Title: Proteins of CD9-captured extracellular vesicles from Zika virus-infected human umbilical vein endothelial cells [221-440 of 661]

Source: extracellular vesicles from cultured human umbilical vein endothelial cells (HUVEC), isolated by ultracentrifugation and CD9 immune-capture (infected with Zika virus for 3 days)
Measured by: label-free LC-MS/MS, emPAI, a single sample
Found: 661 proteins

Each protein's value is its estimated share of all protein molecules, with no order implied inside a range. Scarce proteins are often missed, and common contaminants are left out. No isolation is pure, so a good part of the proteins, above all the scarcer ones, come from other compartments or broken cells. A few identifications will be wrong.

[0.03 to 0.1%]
A0A125S8R7 NS5 protein from Zika virus
A0A1W2PNV4 Actin-related protein 2/3 complex subunit 1A
AARS1 Alanine--tRNA ligase, cytoplasmic
ACLY ATP-citrate synthase
ACSL4 Long-chain-fatty-acid--CoA ligase 4
AIDA Axin interactor, dorsalization-associated protein
AK7 Adenylate kinase 7
AKR1B1 Aldo-keto reductase family 1 member B1
ALDOC Fructose-bisphosphate aldolase C
APRT Adenine phosphoribosyltransferase
ARPC1A Actin-related protein 2/3 complex subunit 1A
ARPC4-TTLL3 Actin-related protein 2/3 complex subunit 4
ARPC5 Actin-related protein 2/3 complex subunit 5
BANF1 Barrier-to-autointegration factor
BLVRB Flavin reductase (NADPH)
CAB39 Calcium-binding protein 39
CACNA2D1 Voltage-dependent calcium channel subunit alpha-2/delta-1
CACYBP Calcyclin-binding protein
CAP1 Adenylyl cyclase-associated protein 1
CAPG Macrophage-capping protein
CAPN7 Calpain-7
CAPNS1 Calpain small subunit 1
CAPZA2 F-actin-capping protein subunit alpha-2
CAVIN1 Caveolae-associated protein 1
CC2D1A Coiled-coil and C2 domain-containing protein 1A
CC2D1B Coiled-coil and C2 domain-containing protein 1B
CCT3 T-complex protein 1 subunit gamma
CCT4 T-complex protein 1 subunit delta
CCT5 T-complex protein 1 subunit epsilon
CCT8 T-complex protein 1 subunit theta
CD2AP CD2-associated protein
CD44 CD44 antigen
CD46 Membrane cofactor protein
CD63 CD63 antigen
CDC37 Hsp90 co-chaperone Cdc37
CDK1 Cell division cycle 2, G1 to S and G2 to M, isoform CRA_a
CHMP1B Charged multivesicular body protein 1b
CHMP2B Charged multivesicular body protein 2b
CLU Clusterin
CNN3 Calponin-3
CORO1B Coronin-1B
CPNE1 Copine-1
CSNK2B Casein kinase II subunit beta
CTBP1 C-terminal-binding protein 1
CTBP2 C-terminal-binding protein 2
CTPS1 CTP synthase 1
CYCS Cytochrome c
CYRIB CYFIP-related Rac1 interactor B
DBI Acyl-CoA-binding protein
DBNL Drebrin-like protein
DDX3X ATP-dependent RNA helicase DDX3X
DNAJB6 DnaJ homolog subfamily B member 6
DPP4 Dipeptidyl peptidase 4
EEF1G Elongation factor 1-gamma
EFHD2 EF-hand domain-containing protein D2
EHD2 EH domain-containing protein 2
EHD4 EH domain-containing protein 4
EIF4A3 Eukaryotic initiation factor 4A-III
EIF6 Eukaryotic translation initiation factor 6
ENO2 Gamma-enolase
FASN Fatty acid synthase
FBL rRNA 2'-O-methyltransferase fibrillarin
FKBP4 Peptidyl-prolyl cis-trans isomerase FKBP4
FLNA Filamin-A
FNBP1L Formin-binding protein 1-like
FSCN1 Fascin
G6PD Glucose-6-phosphate 1-dehydrogenase
GIPC1 PDZ domain-containing protein GIPC1
GNAS Guanine nucleotide-binding protein G(s) subunit alpha isoforms XLas
GP1 Genome polyprotein from Zika virus
GPI Glucose-6-phosphate isomerase
GSN Gelsolin
GSTP1 Glutathione S-transferase P
H3BN98 40S ribosomal protein S15a
HINT1 Adenosine 5'-monophosphoramidase HINT1
HIST1H2BN Histone H2B
HMGB1 High mobility group protein B1
HNRNPAB Heterogeneous nuclear ribonucleoprotein A/B
HNRNPC Heterogeneous nuclear ribonucleoproteins C1/C2
HNRNPF Heterogeneous nuclear ribonucleoprotein F
HNRNPH1 Heterogeneous nuclear ribonucleoprotein H
HNRNPH2 Heterogeneous nuclear ribonucleoprotein H2
HNRNPK Heterogeneous nuclear ribonucleoprotein K
HNRNPM Heterogeneous nuclear ribonucleoprotein M
HNRNPU Heterogeneous nuclear ribonucleoprotein U
HSPA5 Endoplasmic reticulum chaperone BiP
HSPB1 Heat shock protein beta-1
HSPE1 10 kDa heat shock protein, mitochondrial
IMPDH2 Inosine-5'-monophosphate dehydrogenase 2
ISG15 Ubiquitin-like protein ISG15
ITGAV Integrin alpha-V
ITGB3 Integrin beta-3
JPT2 Jupiter microtubule-associated homolog 2
JUP Junction plakoglobin
KIF23 Kinesin-like protein KIF23
KPNB1 Importin subunit beta-1
KRT18 Keratin, type I cytoskeletal 18
KRT7 Keratin, type II cytoskeletal 7
LASP1 LIM and SH3 domain protein 1
LMNA Prelamin-A/C
LRRN4 Leucine-rich repeat neuronal protein 4
LSR Lipolysis-stimulated lipoprotein receptor
M6PR Cation-dependent mannose-6-phosphate receptor
MAPK1 Mitogen-activated protein kinase 1
MARCKS Myristoylated alanine-rich C-kinase substrate
MARCKSL1 MARCKS-related protein
MELTF Melanotransferrin
MPZL1 Myelin protein zero-like protein 1
MVB12A Multivesicular body subunit 12A
MYADM Myeloid-associated differentiation marker
MYO1B Unconventional myosin-Ib
MYO1E Unconventional myosin-Ie
MYOF Myoferlin
NAPA Alpha-soluble NSF attachment protein
NAPG Gamma-soluble NSF attachment protein
NIBAN2 Protein Niban 2
NONO Non-POU domain-containing octamer-binding protein
NPM1 Nucleophosmin
OTUB1 Ubiquitin thioesterase
PABPC1 Polyadenylate-binding protein 1
PAK2 Serine/threonine-protein kinase PAK 2
PAK4 Serine/threonine-protein kinase PAK 4
PARK7 Parkinson disease protein 7
PFDN2 Prefoldin subunit 2
PFKP ATP-dependent 6-phosphofructokinase, platelet type
PFN2 Profilin
PKN2 Serine/threonine-protein kinase N2
PLAU Urokinase-type plasminogen activator
PLAUR Urokinase plasminogen activator surface receptor
PLS3 Plastin-3
PLSCR1 Phospholipid scramblase 1
POTEE POTE ankyrin domain family member E
PRDX2 Peroxiredoxin-2
PRDX5 Peroxiredoxin-5, mitochondrial
PROCR Endothelial protein C receptor
PSMA5 Proteasome subunit alpha type-5
PSMA7 Proteasome subunit alpha type-7
PSMC3 26S proteasome regulatory subunit 6A
PSMC6 26S proteasome regulatory subunit 10B
PSMD6 26S proteasome non-ATPase regulatory subunit 6
PSMD9 26S proteasome non-ATPase regulatory subunit 9
PSME1 Proteasome activator complex subunit 1
PTGFRN Prostaglandin F2 receptor negative regulator
PVR Poliovirus receptor, isoform CRA_c
RAB14 Ras-related protein Rab-14
RAB2A Ras-related protein Rab-2A
RAB35 Ras-related protein Rab-35
RAB5C Ras-related protein Rab-5C
RAB6B Ras-related protein Rab-6B
RAB8A Ras-related protein Rab-8A
RAB8B Ras-related protein Rab-8B
RAD23B UV excision repair protein RAD23 homolog B
RALA Ras-related protein Ral-A
RAP1A Ras-related protein Rap-1A
RAP2B Ras-related protein Rap-2b
RAP2C Ras-related protein Rap-2c
RHOF Rho-related GTP-binding protein RhoF
RPL10A Large ribosomal subunit protein uL1
RPL12 Large ribosomal subunit protein uL11
RPL14 Large ribosomal subunit protein eL14
RPL18A Large ribosomal subunit protein eL20
RPL23 Large ribosomal subunit protein uL14
RPL24 Large ribosomal subunit protein eL24
RPL27A Large ribosomal subunit protein uL15
RPL5 Large ribosomal subunit protein uL18
RPL7 Large ribosomal subunit protein uL30
RPL9 60S ribosomal protein L9
RPLP0 Large ribosomal subunit protein uL10
RPS14 Small ribosomal subunit protein uS11
RPS23 Small ribosomal subunit protein uS12
RPS6 Small ribosomal subunit protein eS6
RPS9 40S ribosomal protein S9
RRAS2 Ras-related protein R-Ras2
RUVBL1 RuvB-like 1
RUVBL2 RuvB-like 2
SCYL1 N-terminal kinase-like protein
SEPTIN6 Septin-6
SERINC3 Serine incorporator 3
SH3GL1 Endophilin-A2
SKP1 S-phase kinase-associated protein 1
SLC16A1 Monocarboxylate transporter 1
SLC16A3 Monocarboxylate transporter 4
SLC1A5 Neutral amino acid transporter B(0)
SLC2A1 Solute carrier family 2, facilitated glucose transporter member 1
SLC3A2 Amino acid transporter heavy chain SLC3A2
SMYD3 Histone-lysine N-methyltransferase SMYD3
SNAP23 Synaptosomal-associated protein 23
SNRPD2 Small nuclear ribonucleoprotein Sm D2
SOD1 Superoxide dismutase [Cu-Zn]
ST13 Hsc70-interacting protein
STK10 Serine/threonine-protein kinase 10
STK24 Serine/threonine-protein kinase 24
STMN1 Stathmin
STOM Stomatin
STRAP Serine-threonine kinase receptor-associated protein
TARS1 Threonine--tRNA ligase 1, cytoplasmic
TCP1 T-complex protein 1 subunit alpha
TFG Protein TFG
THBS1 Thrombospondin-1
TNFAIP2 Tumor necrosis factor alpha-induced protein 2
TPM1 Tropomyosin 1 (Alpha), isoform CRA_o
TPM2 Beta tropomyosin isoform
TPM4 Tropomyosin alpha-4 chain
TRIP10 Cdc42-interacting protein 4
TSPAN14 Tetraspanin-14
TUBAL3 Tubulin alpha chain-like 3
TWF1 Twinfilin-1
UBA1 Ubiquitin-like modifier-activating enzyme 1
UBE2N Ubiquitin-conjugating enzyme E2 N
UEVLD Ubiquitin-conjugating enzyme E2 variant 3
VCL Vinculin
VPS26A Vacuolar protein sorting-associated protein 26A
VPS37B Vacuolar protein sorting-associated protein 37B
WASL Actin nucleation-promoting factor WASL
WIPF2 WAS/WASL-interacting protein family member 2
YWHAG 14-3-3 protein gamma
YWHAH 14-3-3 protein eta

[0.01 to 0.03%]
DDX39B Spliceosome RNA helicase DDX39B
RAB5B Ras-related protein Rab-5B
RPL15 Large ribosomal subunit protein eL15